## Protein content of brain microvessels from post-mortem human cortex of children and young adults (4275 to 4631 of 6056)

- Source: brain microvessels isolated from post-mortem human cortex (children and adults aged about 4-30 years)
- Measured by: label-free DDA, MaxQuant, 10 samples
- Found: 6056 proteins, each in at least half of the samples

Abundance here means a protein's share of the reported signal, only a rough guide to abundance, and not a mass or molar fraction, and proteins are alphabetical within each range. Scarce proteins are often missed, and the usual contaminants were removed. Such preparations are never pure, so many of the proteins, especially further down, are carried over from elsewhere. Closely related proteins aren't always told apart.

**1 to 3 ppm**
ATP-binding cassette sub-family D member 1 (ABCD1); Alpha/beta hydrolase domain-containing protein 17A (ABHD17A); Acyl-coenzyme A thioesterase 13 (ACOT13); Acylphosphatase-2 (ACYP2); Disintegrin and metalloproteinase domain-containing protein 22 (ADAM22); Adenylate cyclase type 3 (ADCY3); Adenylate cyclase type 4 (ADCY4); Adhesion G protein-coupled receptor L1 (ADGRL1); Type-1 angiotensin II receptor-associated protein (AGTRAP); Androgen-induced gene 1 protein (AIG1); Adenylate kinase isoenzyme 6 (AK6); Delta-1-pyrroline-5-carboxylate dehydrogenase, mitochondrial (ALDH4A1).
Dolichyl pyrophosphate Glc1Man9GlcNAc2 alpha-1,3-glucosyltransferase (ALG8); Alsin (ALS2); Anaphase-promoting complex subunit 5 (ANAPC5); Mineralization regulator ANKH (ANKH); AP-1 complex subunit sigma-2 (AP1S2); Cotranscriptional regulator ARB2A (ARB2A); Rho GTPase-activating protein 21 (ARHGAP21); Rho GTPase-activating protein 25 (ARHGAP25); Rho GTPase-activating protein 44 (ARHGAP44); Rho guanine nucleotide exchange factor 10-like protein (ARHGEF10L); Rho guanine nucleotide exchange factor 11 (ARHGEF11); E3 ubiquitin-protein ligase ARIH1 (ARIH1).
ADP-ribosylation factor-like protein 6 (ARL6); Arf-GAP with SH3 domain, ANK repeat and PH domain-containing protein 2 (ASAP2); V-type proton ATPase subunit d 2 (ATP6V0D2); Copper-transporting ATPase 1 (ATP7A); Attractin (ATRN); Beta-1,3-glucosyltransferase (B3GLCT); Beta-1,4-glucuronyltransferase 1 (B4GAT1); BRISC and BRCA1-A complex member 1 (BABAM1); BPTF-associated chromatin complex component 1 (BACC1); BBSome complex member BBS2 (BBS2); Polycomb complex protein BMI-1 (BMI1); Bone morphogenetic protein receptor type-2 (BMPR2).
Ribosome biogenesis protein BMS1 homolog (BMS1); C2 calcium-dependent domain-containing protein 4C (C2CD4C); Calcium-binding protein 39-like (CAB39L); Voltage-dependent L-type calcium channel subunit beta-2 (CACNB2); F-actin-uncapping protein LRRC16A (CARMIL1); Caspase-3 (CASP3); Coiled-coil domain-containing protein 136 (CCDC136); Coiled-coil domain-containing protein 3 (CCDC3); Cerebral cavernous malformations 2 protein (CCM2); CD209 antigen (CD209); Endosialin (CD248); Lymphocyte function-associated antigen 3 (CD58).
Parafibromin (CDC73); Cyclin-dependent kinase 4 (CDK4); Cadherin EGF LAG seven-pass G-type receptor 2 (CELSR2); Cilia- and flagella-associated protein 20 (CFAP20); Cofilin-2 (CFL2); Mitochondrial intermembrane space import and assembly protein 40 (CHCHD4); Chromodomain-helicase-DNA-binding protein 2 (CHD2); Charged multivesicular body protein 7 (CHMP7); Carbohydrate sulfotransferase 12 (CHST12); Inhibitor of nuclear factor kappa-B kinase subunit alpha (CHUK); CAP-Gly domain-containing linker protein 1 (CLIP1); CKLF-like MARVEL transmembrane domain-containing protein 4 (CMTM4).
CKLF-like MARVEL transmembrane domain-containing protein 5 (CMTM5); Cap-specific mRNA (nucleoside-2'-O-)-methyltransferase 1 (CMTR1); CCHC-type zinc finger nucleic acid binding protein (CNBP); Ciliary neurotrophic factor receptor subunit alpha (CNTFR); Conserved oligomeric Golgi complex subunit 8 (COG8); Collagen alpha-1(VII) chain (COL7A1); COMM domain-containing protein 4 (COMMD4); COMM domain-containing protein 5 (COMMD5); Cytoplasmic polyadenylation element-binding protein 3 (CPEB3); Complexin-2 (CPLX2); Copine-8 (CPNE8); CREB-regulated transcription coactivator 2 (CRTC2).
Casein kinase I isoform gamma-3 (CSNK1G3); Carboxy-terminal domain RNA polymerase II polypeptide A small phosphatase 1 (CTDSP1); CBP80/20-dependent translation initiation factor (CTIF); Cathepsin Z (CTSZ); Cullin-4B (CUL4B); Cullin-5 (CUL5); Pre-mRNA-splicing factor CWC22 homolog (CWC22); Spliceosome-associated protein CWC27 homolog (CWC27); Coxsackievirus and adenovirus receptor (CXADR); Diacylglycerol lipase-alpha (DAGLA); Small ribosomal subunit protein mS29 (DAP3); Acyl-CoA-binding protein (DBI).
Probable ATP-dependent RNA helicase DDX10 (DDX10); ATP-dependent RNA helicase DDX50 (DDX50); Diacylglycerol kinase alpha (DGKA); Dihydroorotate dehydrogenase (quinone), mitochondrial (DHODH); Polyprenol dehydrogenase (DHRSX); GTP-binding protein Di-Ras1 (DIRAS1); DNA methyltransferase 1-associated protein 1 (DMAP1); Dystrophia myotonica WD repeat-containing protein (DMWD); DnaJ homolog subfamily C member 16 (DNAJC16); DnaJ homolog subfamily C member 3 (DNAJC3); Dynamin-binding protein (DNMBP); Dedicator of cytokinesis protein 11 (DOCK11).
Dynein light chain Tctex-type 1 (DYNLT1); Ethylmalonyl-CoA decarboxylase (ECHDC1); Enhancer of mRNA-decapping protein 3 (EDC3); Eukaryotic translation initiation factor 1 (EIF1); Very long chain fatty acid elongase 5 (ELOVL5); Elongator complex protein 6 (ELP6); Endoplasmic reticulum aminopeptidase 2 (ERAP2); ERI1 exoribonuclease 3 (ERI3); Eukaryotic peptide chain release factor subunit 1 (ETF1); Transcription factor ETV6 (ETV6); Exocyst complex component 6 (EXOC6); Exosome complex component 10 (EXOSC10).
Exostosin-like 3 (EXTL3); Fanconi anemia core complex-associated protein 100 (FAAP100); Low affinity immunoglobulin gamma Fc region receptor II-b (FCGR2B); Peptidyl-prolyl cis-trans isomerase FKBP3 (FKBP3); Ketosamine-3-kinase (FN3KRP); FERM domain-containing protein 4A (FRMD4A); Frizzled-2 (FZD2); Glutamate decarboxylase 2 (GAD2); Polypeptide N-acetylgalactosaminyltransferase 15 (GALNT15); Guanylate-binding protein 4 (GBP4); Vitamin D-binding protein (GC); Lysophospholipase D GDPD1 (GDPD1).
Gem-associated protein 4 (GEMIN4); ADP-ribosylation factor-binding protein GGA2 (GGA2); Glutathione hydrolase 7 (GGT7); Glycerol kinase (GK/GK3); Glycosylated lysosomal membrane protein (GLMP); Glia maturation factor beta (GMFB); Golgin subfamily A member 4 (GOLGA4); Golgin subfamily A member 7 (GOLGA7); Vesicle transport protein GOT1B (GOLT1B); Golgi SNAP receptor complex member 1 (GOSR1); Glycerol-3-phosphate acyltransferase 4 (GPAT4); Metabotropic glutamate receptor 1 (GRM1).
G-rich sequence factor 1 (GRSF1); Glutathione S-transferase theta-1 (GSTT1); Transcription initiation factor IIB (GTF2B); General transcription factor 3C polypeptide 3 (GTF3C3); Putative GTP-binding protein 6 (GTPBP6); Histone H2A type 3 (H2AC25/H2AC4); Very-long-chain (3R)-3-hydroxyacyl-CoA dehydratase 4 (HACD4); Hydroxyacylglutathione hydrolase, mitochondrial (HAGH); Probable E3 ubiquitin-protein ligase HERC1 (HERC1); Hypermethylated in cancer 1 protein (HIC1); Protein HID1 (HID1); Haptoglobin-related protein (HPR).
Putative heat shock protein HSP 90-beta 4 (HSP90AB4P); Protein HTATIP2 (HTATIP2); Islet cell autoantigen 1 (ICA1); Interferon-induced transmembrane protein 2 (IFITM2); Immunoglobulin lambda-like polypeptide 5 (IGLL5/IGLC1); Immunoglobulin superfamily member 1 (IGSF1); U3 small nucleolar ribonucleoprotein protein IMP3 (IMP3); Importin-13 (IPO13); Integrin alpha-4 (ITGA4); Influenza virus NS1A-binding protein (IVNS1ABP); Voltage-gated potassium channel subunit beta-1 (KCNAB1); BTB/POZ domain-containing protein KCTD21 (KCTD21).
Kelch-like ECH-associated protein 1 (KEAP1); Alpha-ketoglutarate dehydrogenase component 4 (KGD4); Kinesin-like protein KIF13B (KIF13B); Kinesin-like protein KIF26A (KIF26A); Kinesin light chain 2 (KLC2); Ragulator complex protein LAMTOR4 (LAMTOR4); Leucine-rich repeat LGI family member 3 (LGI3); Lysosomal cobalamin transport escort protein LMBD1 (LMBRD1); Leucine-rich repeat-containing protein 57 (LRRC57); Leucine-rich repeat-containing protein 7 (LRRC7); Volume-regulated anion channel subunit LRRC8D (LRRC8D); Leucine-rich repeat flightless-interacting protein 1 (LRRFIP1).
U6 snRNA-associated Sm-like protein LSm1 (LSM1); Mesencephalic astrocyte-derived neurotrophic factor (MANF); Mitogen-activated protein kinase kinase kinase 6 (MAP3K6); Mediator of RNA polymerase II transcription subunit 14 (MED14); Methionine aminopeptidase 2 (METAP2); Major facilitator superfamily domain-containing protein 6 (MFSD6); E3 ubiquitin-protein ligase MGRN1 (MGRN1); Calcium uptake protein 3, mitochondrial (MICU3); Alternative protein MKKS (MKKS); E3 ubiquitin-protein ligase makorin-2 (MKRN2); Target of rapamycin complex subunit LST8 (MLST8); MOB kinase activator 1B (MOB1B/MOB1A).
MOB kinase activator 3A (MOB3A); Adenylyltransferase and sulfurtransferase MOCS3 (MOCS3); Large ribosomal subunit protein uL1m (MRPL1); Large ribosomal subunit protein uL15m (MRPL15); Large ribosomal subunit protein bL28m (MRPL28); Small ribosomal subunit protein uS14m (MRPS14); Translation initiation factor IF-2, mitochondrial (MTIF2); Maturin (MTURN); Microtubule-associated tumor suppressor 1 (MTUS1); Musculoskeletal embryonic nuclear protein 1 (MUSTN1); Matrix remodeling-associated protein 8 (MXRA8); c-Myc-binding protein (MYCBP).
Myeloid differentiation primary response protein MyD88 (MYD88); Unconventional myosin-If (MYO1F); Myozenin-1 (MYOZ1); N-alpha-acetyltransferase 25, NatB auxiliary subunit (NAA25); Protein kinase C-binding protein NELL2 (NELL2); Nuclear factor of activated T-cells, cytoplasmic 4 (NFATC4); NF-kappa-B inhibitor beta (NFKBIB); Peptide-N(4)-(N-acetyl-beta-glucosaminyl)asparagine amidase (NGLY1); Ninjurin-1 (NINJ1); NF-kappa-B inhibitor-interacting Ras-like protein 2 (NKIRAS2); Nicotinamide/nicotinic acid mononucleotide adenylyltransferase 1 (NMNAT1); COUP transcription factor 2 (NR2F2).
Neurexin-2 (NRXN2); Oxysterol-binding protein-related protein 9 (OSBPL9); P2X purinoceptor 4 (P2RX4); RNA polymerase II-associated factor 1 homolog (PAF1); Platelet-activating factor acetylhydrolase IB subunit alpha2 (PAFAH1B2); Poly [ADP-ribose] polymerase 2 (PARP2); PCI domain-containing protein 2 (PCID2); mRNA (2'-O-methyladenosine-N(6)-)-methyltransferase (PCIF1); Calmodulin regulator protein PCP4 (PCP4); Programmed cell death protein 5 (PDCD5); 3',5'-cyclic-AMP phosphodiesterase 4D (PDE4D); cGMP-specific 3',5'-cyclic phosphodiesterase (PDE5A).
Peptide deformylase, mitochondrial (PDF); PDZ domain-containing protein 2 (PDZD2); Xaa-Pro dipeptidase (PEPD); Prefoldin subunit 2 (PFDN2); Prefoldin subunit 4 (PFDN4); Polyhomeotic-like protein 2 (PHC2); PHD finger protein 20-like protein 1 (PHF20L1); Phosphatidylinositol 3-kinase regulatory subunit alpha (PIK3R1); Type 1 phosphatidylinositol 4,5-bisphosphate 4-phosphatase (PIP4P1); Membrane-associated phosphatidylinositol transfer protein 3 (PITPNM3); Polycystin-1 (PKD1); Serine/threonine-protein kinase N3 (PKN3).
1-phosphatidylinositol 4,5-bisphosphate phosphodiesterase beta-3 (PLCB3); 1-phosphatidylinositol 4,5-bisphosphate phosphodiesterase delta-4 (PLCD4); Plexin domain-containing protein 2 (PLXDC2); Mitochondrial-processing peptidase subunit beta (PMPCB); DNA-directed RNA polymerases I, II, and III subunit RPABC1 (POLR2E); Inorganic pyrophosphatase (PPA1); Inorganic pyrophosphatase 2, mitochondrial (PPA2); Peptidyl-prolyl cis-trans isomerase D (PPID); Peptidyl-prolyl cis-trans isomerase E (PPIE); Protein phosphatase 1H (PPM1H); Serine/threonine-protein phosphatase 2A 56 kDa regulatory subunit gamma isoform (PPP2R5C); Serine/threonine-protein phosphatase 4 regulatory subunit 1 (PPP4R1).
Serine/threonine-protein phosphatase 5 (PPP5C); Prolyl endopeptidase (PREP); 5'-AMP-activated protein kinase catalytic subunit alpha-2 (PRKAA2); Proline-rich transmembrane protein 3 (PRRT3); Exopolyphosphatase PRUNE1 (PRUNE1); Periaxin (PRX); Proteasome subunit beta type-8 (PSMB8); Parathyroid hormone/parathyroid hormone-related peptide receptor (PTH1R); Tyrosine-protein phosphatase non-receptor type 6 (PTPN6); Purine-rich element-binding protein gamma (PURG); Ras-related protein Rab-31 (RAB31); Ras-related protein Rab-32 (RAB32).
Ras-related protein Rab-3B (RAB3B); Ras-related protein Rab-9A (RAB9A); Rab5 GDP/GTP exchange factor (RABGEF1); Ras-associating and dilute domain-containing protein (RADIL); Ras-like protein family member 12 (RASL12); Retinoblastoma-binding protein 5 (RBBP5); RNA binding protein fox-1 homolog 1 (RBFOX1); RNA-binding protein 12 (RBM12); RNA-binding protein 42 (RBM42); RNA-binding motif, single-stranded-interacting protein 1 (RBMS1); Receptor expression-enhancing protein 2 (REEP2); Arginine-glutamic acid dipeptide repeats protein (RERE).
RanBP2-like and GRIP domain-containing protein 4 (RGPD4); Regulating synaptic membrane exocytosis protein 1 (RIMS1); GTP-binding protein Rit1 (RIT1); E3 ubiquitin-protein ligase RNF14 (RNF14); Small ribosomal subunit protein eS4, Y isoform 1 (RPS4Y1); U3 small nucleolar RNA-interacting protein 2 (RRP9); RUN and FYVE domain-containing protein 2 (RUFY2); Serine--tRNA ligase, cytoplasmic (SARS1); SR-related and CTD-associated factor 8 (SCAF8); Sodium channel regulatory subunit beta-3 (SCN3B); Protein SCO2 homolog, mitochondrial (SCO2); Semaphorin-3B (SEMA3B).
Serine incorporator 5 (SERINC5); Plasma protease C1 inhibitor (SERPING1); Vesicle transport protein SFT2C (SFT2D3); Sphingosine-1-phosphate phosphatase 1 (SGPP1); SH2B adapter protein 1 (SH2B1); SH3 domain-containing kinase-binding protein 1 (SH3KBP1); Protein shisa-4 (SHISA4); Single Ig IL-1-related receptor (SIGIRR); Solute carrier family 12 member 6 (SLC12A6); Solute carrier family 25 member 36 (SLC25A36/SLC25A33); Mitochondrial glutathione transporter SLC25A40 (SLC25A40); Proton-coupled zinc antiporter SLC30A5 (SLC30A5).
High affinity copper uptake protein 1 (SLC31A1); Adenosine 3'-phospho 5'-phosphosulfate transporter 1 (SLC35B2); Large neutral amino acids transporter small subunit 4 (SLC43A2); Sodium-dependent proline transporter (SLC6A7); Schlafen family member 13 (SLFN13); Slit homolog 3 protein (SLIT3); SWI/SNF-related matrix-associated actin-dependent regulator of chromatin subfamily B member 1 (SMARCB1); SWI/SNF-related matrix-associated actin-dependent regulator of chromatin subfamily D member 3 (SMARCD3); Survival motor neuron protein (SMN1); Smad nuclear-interacting protein 1 (SNIP1); SNF-related serine/threonine-protein kinase (SNRK); Cytospin-A (SPECC1L).
Helicase SRCAP (SRCAP); Calcium-responsive transactivator (SS18L1); STAM-binding protein (STAMBP); StAR-related lipid transfer protein 7, mitochondrial (STARD7); Serine/threonine-protein kinase 38 (STK38); Sulfotransferase 1B1 (SULT1B1); Threonine--tRNA ligase, mitochondrial (TARS2); Threonine--tRNA ligase 2, cytoplasmic (TARS3); Transcription factor 4 (TCF4); Telomere length regulation protein TEL2 homolog (TELO2); Tuftelin-interacting protein 11 (TFIP11); TGF-beta receptor type-2 (TGFBR2).
Threonine synthase-like 1 (THNSL1); THO complex subunit 3 (THOC3); Tyrosine-protein kinase receptor Tie-1 (TIE1); Thymidine kinase 2, mitochondrial (TK2); Transducin-like enhancer protein 1 (TLE1); Bax inhibitor 1 (TMBIM6); Transmembrane and coiled-coil domain protein 3 (TMCC3); Transmembrane protein 101 (TMEM101); Transmembrane protein 106B (TMEM106B); BOS complex subunit TMEM147 (TMEM147); Transmembrane protein 47 (TMEM47); Transmembrane protein 88 (TMEM88).
Transmembrane protein 94 (TMEM94); Tumor necrosis factor alpha-induced protein 8-like protein 1 (TNFAIP8L1); Two pore channel protein 1 (TPCN1); Tumor protein p63-regulated gene 1-like protein (TPRG1L); TNF receptor-associated factor 5 (TRAF5); Trafficking protein particle complex subunit 13 (TRAPPC13); Trafficking protein particle complex subunit 8 (TRAPPC8); Tripartite motif-containing protein 26 (TRIM26); Tripartite motif-containing protein 67 (TRIM67); Thyroid receptor-interacting protein 11 (TRIP11); Activating signal cointegrator 1 (TRIP4); Translin-associated protein X (TSNAX).
Tetraspanin-15 (TSPAN15); Tetraspanin-5 (TSPAN5); Pre-rRNA-processing protein TSR2 homolog (TSR2); U5 small nuclear ribonucleoprotein TSSC4 (TSSC4); Tubulin alpha-3D chain (TUBA3D/TUBA3C/TUBA3E); Thioredoxin-like protein 4A (TXNL4A); Ubiquitin-conjugating enzyme E2 J1 (UBE2J1); Ubiquitin-conjugating enzyme E2 variant 1 (UBE2V1); Protein unc-119 homolog A (UNC119); Ubiquinol-cytochrome c reductase complex assembly factor 2 (UQCC2); Vesicle-associated membrane protein 4 (VAMP4); Synaptic vesicle membrane protein VAT-1 homolog-like (VAT1L).
pre-mRNA 3' end processing protein WDR33 (WDR33); WD repeat-containing protein 55 (WDR55); Protein Wnt-2b (WNT2B); WW domain-containing oxidoreductase (WWOX); Xyloside xylosyltransferase 1 (XXYLT1); Zinc finger and BTB domain-containing protein 4 (ZBTB4); Zinc finger and BTB domain-containing protein 7A (ZBTB7A); Palmitoyltransferase ZDHHC5 (ZDHHC5); mRNA decay activator protein ZFP36L1 (ZFP36L1).